Title: Proto-oncogene Wnt-3 (WNT3) in Homo sapiens

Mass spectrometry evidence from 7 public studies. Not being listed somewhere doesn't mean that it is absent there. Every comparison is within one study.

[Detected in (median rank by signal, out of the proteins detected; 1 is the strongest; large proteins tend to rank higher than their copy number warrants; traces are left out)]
pluripotent stem cell-derived neurons; rank 2700 of 4100 (1 study)
midbrain organoids; rank 4100 of 6300 (1 study)
iPSC-derived cardiomyocytes; rank 5800 of 11000 (1 study)
embryoid bodies; rank 4800 of 7200 (1 study)
trophectoderm-like cells; rank 5300 of 8600 (1 study)
induced pluripotent stem cells; rank 6000 of 9600 (1 study)

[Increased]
day 25 vs day 0 of differentiation [human cerebral organoids derived from stem cells]: 1.8-fold (n=4)
day 43 vs day 0 of differentiation [human cerebral organoids derived from stem cells]: 2-fold (n=4)
day 70 vs day 0 of differentiation [human cerebral organoids derived from stem cells]: 2.4-fold (n=4)
day 120 vs day 0 of differentiation [human cerebral organoids derived from stem cells]: 2.8-fold (n=4)
embryoid bodies vs iPSCs [embryoid bodies differentiated from human hi12 iPSCs vs human hi12 induced pluripotent stem cells]: 1.7-fold (n=3)
day 17 of differentiation vs day 0 [human induced pluripotent stem cells differentiated into keratinocytes in culture]: 1.9-fold (n=5)
fragile X syndrome vs control [neurons differentiated from human pluripotent stem cells]: 1.7-fold (n=4)

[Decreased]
2% DMSO vs N2B27 medium without DMSO [human naive pluripotent stem cells differentiated in 2D culture toward trophectoderm]: 2.6-fold